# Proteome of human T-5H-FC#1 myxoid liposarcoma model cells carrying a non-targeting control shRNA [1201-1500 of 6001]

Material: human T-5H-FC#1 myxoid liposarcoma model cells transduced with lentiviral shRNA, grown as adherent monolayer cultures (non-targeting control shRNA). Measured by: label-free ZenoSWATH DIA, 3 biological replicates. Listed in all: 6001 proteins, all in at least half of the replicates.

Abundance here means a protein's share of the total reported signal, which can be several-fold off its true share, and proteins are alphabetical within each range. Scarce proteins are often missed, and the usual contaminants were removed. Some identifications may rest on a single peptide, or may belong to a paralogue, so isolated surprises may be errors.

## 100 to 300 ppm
  ATP-binding cassette sub-family F member 2 (ABCF2)
  Costars family protein ABRACL (ABRACL)
  Aconitate hydratase, mitochondrial (ACO2)
  Acyl-coenzyme A thioesterase 9, mitochondrial (ACOT9)
  Double-stranded RNA-specific adenosine deaminase (ADAR)
  Apoptosis-inducing factor 1, mitochondrial (AIFM1)
  Aminoacyl tRNA synthase complex-interacting multifunctional protein 2 (AIMP2)
  AH receptor-interacting protein (AIP)
  A-kinase anchor protein 13 (AKAP13)
  AKAP2
  Aldo-keto reductase family 1 member A1 (AKR1A1)
  AMP deaminase 2 (AMPD2)
  Annexin A7 (ANXA7)
  AP-1 complex subunit mu-1 (AP1M1)
  AP-3 complex subunit delta-1 (AP3D1)
  Acylamino-acid-releasing enzyme (APEH)
  ADP-ribosylation factor 6 (ARF6)
  Arginine and glutamate-rich protein 1 (ARGLU1)
  Rho guanine nucleotide exchange factor 2 (ARHGEF2)
  PRA1 family protein 3 (ARL6IP5)
  cAMP-regulated phosphoprotein 19 (ARPP19)
  Asparagine synthetase [glutamine-hydrolyzing] (ASNS)
  Aspartyl/asparaginyl beta-hydroxylase (ASPH)
  Ubiquitin-like-conjugating enzyme ATG3 (ATG3)
  Atlastin-3 (ATL3)
  V-type proton ATPase subunit B, brain isoform (ATP6V1B2)
  Beta-2-microglobulin (B2M)
  B-cell lymphoma/leukemia 10 (BCL10)
  Bleomycin hydrolase (BLMH)
  Flavin reductase (NADPH) (BLVRB)
  Ribosome biogenesis protein BRX1 homolog (BRIX1)
  18S rRNA (guanine-N(7))-methyltransferase (BUD23)
  eIF5-mimic protein 1 (BZW2)
  UPF0696 protein C11orf68 (C11orf68)
  C20orf27
  Multifunctional protein CAD (CAD)
  Adenylyl cyclase-associated protein 2 (CAP2)
  Caveolin-1 (CAV1)
  Caveolae-associated protein 3 (CAVIN3)
  Chromobox protein homolog 3 (CBX3)
  Cell division cycle and apoptosis regulator protein 1 (CCAR1)
  Cell cycle and apoptosis regulator protein 2 (CCAR2)
  Coiled-coil domain-containing protein 124 (CCDC124)
  Coiled-coil domain-containing protein 50 (CCDC50)
  Coiled-coil domain-containing protein 6 (CCDC6)
  Coiled-coil domain-containing protein 86 (CCDC86)
  CD2 antigen cytoplasmic tail-binding protein 2 (CD2BP2)
  Leukocyte surface antigen CD47 (CD47)
  Cyclin-dependent kinase 2 (CDK2)
  Cyclin-dependent kinase 4 (CDK4)
  Cilia- and flagella-associated protein 20 (CFAP20)
  Coiled-coil-helix-coiled-coil-helix domain-containing protein 2 (CHCHD2)
  Charged multivesicular body protein 1b (CHMP1B)
  Chromatin accessibility complex protein 1 (CHRAC1)
  Cold-inducible RNA-binding protein (CIRBP)
  Clathrin interactor 1 (CLINT1)
  Methylosome subunit pICln (CLNS1A)
  Cytosolic non-specific dipeptidase (CNDP2)
  Conserved oligomeric Golgi complex subunit 3 (COG3)
  Collagen alpha-2(VI) chain (COL6A2)
  COP9 signalosome complex subunit 6 (COPS6)
  Cartilage-associated protein (CRTAP)
  Casein kinase II subunit alpha (CSNK2A1)
  Cleavage stimulation factor subunit 1 (CSTF1)
  Procathepsin L (CTSL)
  Cathepsin Z (CTSZ)
  Spliceosome-associated protein CWC15 homolog (CWC15)
  Cytochrome b5 type B (CYB5B)
  dCTP pyrophosphatase 1 (DCTPP1)
  N(G),N(G)-dimethylarginine dimethylaminohydrolase 1 (DDAH1)
  D-dopachrome decarboxylase (DDT)
  Probable ATP-dependent RNA helicase DDX23 (DDX23)
  7-dehydrocholesterol reductase (DHCR7)
  Dihydrolipoyllysine-residue acetyltransferase component of pyruvate dehydrogenase complex, mitochondrial (DLAT)
  DNA (cytosine-5)-methyltransferase 1 (DNMT1)
  5-hydroxymethyl-dUMP N-hydrolase (DNPH1)
  Dipeptidyl peptidase 9 (DPP9)
  Dihydropyrimidinase-related protein 4 (DPYSL4)
  Cytoplasmic dynein 1 intermediate chain 2 (DYNC1I2)
  Cytoplasmic dynein 1 light intermediate chain 1 (DYNC1LI1)
  Probable rRNA-processing protein EBP2 (EBNA1BP2)
  Delta(3,5)-Delta(2,4)-dienoyl-CoA isomerase, mitochondrial (ECH1)
  Eukaryotic translation elongation factor 1 epsilon-1 (EEF1E1)
  EH domain-containing protein 2 (EHD2)
  Eukaryotic translation initiation factor 1A, Y-chromosomal (EIF1AY)
  Eukaryotic translation initiation factor 4 gamma 2 (EIF4G2)
  ER membrane protein complex subunit 8 (EMC8)
  Band 4.1-like protein 3 (EPB41L3)
  Exosome complex component RRP4 (EXOSC2)
  Exosome complex component RRP46 (EXOSC5)
  Exosome complex component MTR3 (EXOSC6)
  Exosome complex component RRP43 (EXOSC8)
  Oxaloacetate tautomerase FAHD1, mitochondrial (FAHD1)
  Protein NOXP20 (FAM114A1)
  Protein FAM162A (FAM162A)
  Fermitin family homolog 2 (FERMT2)
  Flotillin-1 (FLOT1)
  Follistatin-related protein 1 (FSTL1)
  UDP-glucose 4-epimerase (GALE)
  H/ACA ribonucleoprotein complex subunit 1 (GAR1)
  Glutamyl-tRNA(Gln) amidotransferase subunit C, mitochondrial (GATC)
  GBA
  1,4-alpha-glucan-branching enzyme (GBE1)
  Glutamate--cysteine ligase regulatory subunit (GCLM)
  Stalled ribosome sensor GCN1 (GCN1)
  ATPase GET3 (GET3)
  Glutaminase kidney isoform, mitochondrial (GLS)
  GNAS
  Golgin subfamily A member 3 (GOLGA3)
  Golgin subfamily B member 1 (GOLGB1)
  Glycogen [starch] synthase, muscle (GYS1)
  Histone H1.1 (H1-1)
  3'-5' exoribonuclease HELZ2 (HELZ2)
  Beta-hexosaminidase subunit alpha (HEXA)
  Hepatocyte growth factor-regulated tyrosine kinase substrate (HGS)
  Porphobilinogen deaminase (HMBS)
  Heme oxygenase 2 (HMOX2)
  Peroxisomal multifunctional enzyme type 2 (HSD17B4)
  Isoleucine--tRNA ligase, mitochondrial (IARS2)
  Isopentenyl-diphosphate Delta-isomerase 1 (IDI1)
  Insulin-like growth factor 2 mRNA-binding protein 2 (IGF2BP2)
  Cation-independent mannose-6-phosphate receptor (IGF2R)
  Scaffold protein ILK (ILK)
  Integrin-linked kinase-associated serine/threonine phosphatase 2C (ILKAP)
  Inosine-5'-monophosphate dehydrogenase 1 (IMPDH1)
  Importin-4 (IPO4)
  Ras GTPase-activating-like protein IQGAP2 (IQGAP2)
  KIF-binding protein (KIFBP)
  Importin subunit alpha-3 (KPNA4)
  Leucine--tRNA ligase, cytoplasmic (LARS1)
  Delta(14)-sterol reductase LBR (LBR)
  Protein lin-7 homolog C (LIN7C)
  Lon protease homolog, mitochondrial (LONP1)
  Alpha-2-macroglobulin receptor-associated protein (LRPAP1)
  Leucine-rich repeat flightless-interacting protein 2 (LRRFIP2)
  U6 snRNA-associated Sm-like protein LSm1 (LSM1)
  Leukotriene A-4 hydrolase (LTA4H)
  DNA replication licensing factor MCM6 (MCM6)
  7SK snRNA methylphosphate capping enzyme (MEPCE)
  Methionine aminopeptidase 2 (METAP2)
  Mitochondrial fission factor (MFF)
  [F-actin]-monooxygenase MICAL2 (MICAL2)
  Migration and invasion enhancer 1 (MIEN1)
  Proliferation marker protein Ki-67 (MKI67)
  Malectin (MLEC)
  Mortality factor 4-like protein 2 (MORF4L2)
  Double-strand break repair protein MRE11 (MRE11)
  Large ribosomal subunit protein bL17m (MRPL17)
  Large ribosomal subunit protein mL37 (MRPL37)
  Large ribosomal subunit protein mL38 (MRPL38)
  Large ribosomal subunit protein mL50 (MRPL50)
  Small ribosomal subunit protein mS23 (MRPS23)
  Metastasis-associated protein MTA2 (MTA2)
  Mitochondrial carrier homolog 2 (MTCH2)
  Protein LYRIC (MTDH)
  Interferon-induced GTP-binding protein Mx1 (MX1)
  Myb-binding protein 1A (MYBBP1A)
  Unconventional myosin-Ic (MYO1C)
  Condensin complex subunit 1 (NCAPD2)
  Nuclear cap-binding protein subunit 2 (NCBP2)
  Nuclear receptor corepressor 2 (NCOR2)
  NADH dehydrogenase [ubiquinone] 1 alpha subcomplex subunit 2 (NDUFA2)
  Cytochrome c oxidase subunit NDUFA4 (NDUFA4)
  NADH dehydrogenase [ubiquinone] 1 beta subcomplex subunit 11, mitochondrial (NDUFB11)
  NADH dehydrogenase [ubiquinone] iron-sulfur protein 2, mitochondrial (NDUFS2)
  NADH dehydrogenase [ubiquinone] iron-sulfur protein 6, mitochondrial (NDUFS6)
  Nexilin (NEXN)
  Glycylpeptide N-tetradecanoyltransferase 1 (NMT1)
  Nuclear protein localization protein 4 homolog (NPLOC4)
  Nuclear pore complex protein Nup205 (NUP205)
  Nuclear pore complex protein Nup93 (NUP93)
  OCIA domain-containing protein 2 (OCIAD2)
  Serine/threonine-protein kinase OSR1 (OXSR1)
  Protein kinase C and casein kinase substrate in neurons protein 2 (PACSIN2)
  Palladin (PALLD)
  Pterin-4-alpha-carbinolamine dehydratase (PCBD1)
  ATP-dependent 6-phosphofructokinase, muscle type (PFKM)
  PHD finger-like domain-containing protein 5A (PHF5A)
  Phosphatidylinositol transfer protein alpha isoform (PITPNA)
  Phospholipase A-2-activating protein (PLAA)
  Putative phospholipase B-like 2 (PLBD2)
  1-phosphatidylinositol 4,5-bisphosphate phosphodiesterase gamma-1 (PLCG1)
  Pleckstrin homology domain-containing family A member 5 (PLEKHA5)
  Proteolipid protein 2 (PLP2)
  Pyridoxal phosphate homeostasis protein (PLPBP)
  Phosphomannomutase 2 (PMM2)
  Pinin (PNN)
  Polyribonucleotide nucleotidyltransferase 1, mitochondrial (PNPT1)
  DNA polymerase epsilon subunit 3 (POLE3)
  DNA-directed RNA polymerases I, II, and III subunit RPABC2 (POLR2F)
  DNA-directed RNA polymerases I, II, and III subunit RPABC4 (POLR2K)
  Peptidyl-prolyl cis-trans isomerase F, mitochondrial (PPIF)
  Peptidyl-prolyl cis-trans isomerase H (PPIH)
  Phostensin (PPP1R18)
  Protein phosphatase 1 regulatory subunit 7 (PPP1R7)
  Serine/threonine-protein phosphatase 2A catalytic subunit alpha isoform (PPP2CA)
  Calcineurin subunit B type 1 (PPP3R1)
  Serine/threonine-protein phosphatase 5 (PPP5C)
  Serine/threonine-protein phosphatase 6 catalytic subunit (PPP6C)
  Peroxiredoxin-4 (PRDX4)
  cAMP-dependent protein kinase type II-alpha regulatory subunit (PRKAR2A)
  Pre-mRNA-processing factor 40 homolog A (PRPF40A)
  Pre-mRNA-processing-splicing factor 8 (PRPF8)
  Protein PRRC2C (PRRC2C)
  Phosphoribosyltransferase domain-containing protein 1 (PRTFDC1)
  Proteasome subunit beta type-9 (PSMB9)
  26S proteasome non-ATPase regulatory subunit 10 (PSMD10)
  26S proteasome non-ATPase regulatory subunit 5 (PSMD5)
  PSME3-interacting protein (PSME3IP1)
  Proteasome assembly chaperone 2 (PSMG2)
  Periodic tryptophan protein 1 homolog (PWP1)
  Paxillin (PXN)
  Glutamine--tRNA ligase (QARS1)
  Ras-related protein Rab-13 (RAB13)
  Ras-related protein Rab-33B (RAB33B)
  Ras-related protein Rab-35 (RAB35)
  Ras-related protein Rab-3A (RAB3A)
  Ras-related protein Rab-8A (RAB8A)
  Rap1 GTPase-GDP dissociation stimulator 1 (RAP1GDS1)
  E3 ubiquitin-protein ligase RBBP6 (RBBP6)
  RNA-binding protein 12 (RBM12)
  E3 ubiquitin-protein ligase RBX1 (RBX1)
  Receptor expression-enhancing protein 5 (REEP5)
  Rho-related GTP-binding protein RhoG (RHOG)
  Chaperone Ric-8A (RIC8A)
  RNA-binding protein with serine-rich domain 1 (RNPS1)
  Replication protein A 70 kDa DNA-binding subunit (RPA1)
  Replication protein A 32 kDa subunit (RPA2)
  Replication protein A 14 kDa subunit (RPA3)
  Ribose-5-phosphate isomerase (RPIA)
  Ribonuclease P protein subunit p30 (RPP30)
  Small ribosomal subunit protein eS4, Y isoform 1 (RPS4Y1)
  Ribonucleoside-diphosphate reductase subunit M2 (RRM2)
  Scaffold attachment factor B2 (SAFB2)
  Deoxynucleoside triphosphate triphosphohydrolase SAMHD1 (SAMHD1)
  Sorting and assembly machinery component 50 homolog (SAMM50)
  U4/U6.U5 tri-snRNP-associated protein 1 (SART1)
  Protein transport protein Sec24C (SEC24C)
  Protein transport protein Sec24D (SEC24D)
  Protein transport protein Sec61 subunit gamma (SEC61G)
  Translocation protein SEC62 (SEC62)
  Selenide, water dikinase 1 (SEPHS1)
  Splicing factor 3A subunit 1 (SF3A1)
  Splicing factor 3B subunit 4 (SF3B4)
  Tricarboxylate transport protein, mitochondrial (SLC25A1)
  Solute carrier family 2, facilitated glucose transporter member 1 (SLC2A1)
  Zinc transporter 7 (SLC30A7)
  Amino acid transporter heavy chain SLC3A2 (SLC3A2)
  Structural maintenance of chromosomes protein 2 (SMC2)
  Smoothelin (SMTN)
  Sorting nexin-2 (SNX2)
  Signal recognition particle subunit SRP54 (SRP54)
  Signal recognition particle subunit SRP68 (SRP68)
  Signal recognition particle subunit SRP72 (SRP72)
  SRSF protein kinase 2 (SRPK2)
  Serine/arginine-rich splicing factor 11 (SRSF11)
  Double-stranded RNA-binding protein Staufen homolog 1 (STAU1)
  Stromal interaction molecule 1 (STIM1)
  Stomatin-like protein 2, mitochondrial (STOML2)
  Small ubiquitin-related modifier 2 (SUMO2)
  Transforming acidic coiled-coil-containing protein 3 (TACC3)
  Tapasin (TAPBP)
  tRNA (guanosine(18)-2'-O)-methyltransferase TARBP1 (TARBP1)
  TAR DNA-binding protein 43 (TARDBP)
  Very-long-chain enoyl-CoA reductase (TECR)
  Thy-1 membrane glycoprotein (THY1)
  Mitochondrial import inner membrane translocase subunit Tim13 (TIMM13)
  Mitochondrial import inner membrane translocase subunit Tim9 (TIMM9)
  TIP41-like protein (TIPRL)
  Transmembrane 9 superfamily member 4 (TM9SF4)
  TATA element modulatory factor (TMF1)
  Tropomodulin-3 (TMOD3)
  Protein disulfide-isomerase TMX3 (TMX3)
  182 kDa tankyrase-1-binding protein (TNKS1BP1)
  Mitochondrial import receptor subunit TOM34 (TOMM34)
  Mitochondrial import receptor subunit TOM70 (TOMM70)
  Quinone oxidoreductase PIG3 (TP53I3)
  TNF receptor-associated factor 2 (TRAF2)
  Heat shock protein 75 kDa, mitochondrial (TRAP1)
  E3 ubiquitin/ISG15 ligase TRIM25 (TRIM25)
  tRNA methyltransferase 10 homolog C (TRMT10C)
  TSPO
  Twinfilin-2 (TWF2)
  Ubiquitin-like modifier-activating enzyme 6 (UBA6)
  Ubiquitin domain-containing protein UBFD1 (UBFD1)
  Ubiquitin-like domain-containing CTD phosphatase 1 (UBLCP1)
  Ubiquilin-2 (UBQLN2)
  UBX domain-containing protein 1 (UBXN1)
  Ubiquitin-fold modifier-conjugating enzyme 1 (UFC1)
  Uridine 5'-monophosphate synthase (UMPS)
  Uroporphyrinogen decarboxylase (UROD)
  General vesicular transport factor p115 (USO1)
  Ubiquitin carboxyl-terminal hydrolase 10 (USP10)
  Vesicle-associated membrane protein-associated protein B/C (VAPB)
  Vasodilator-stimulated phosphoprotein (VASP)
  Vacuolar protein sorting-associated protein 4B (VPS4B)
  WDR61
  WD repeat-containing protein 82 (WDR82)
  CAAX prenyl protease 1 homolog (ZMPSTE24)
  Outer kinetochore KNL1 complex subunit ZWINT (ZWINT)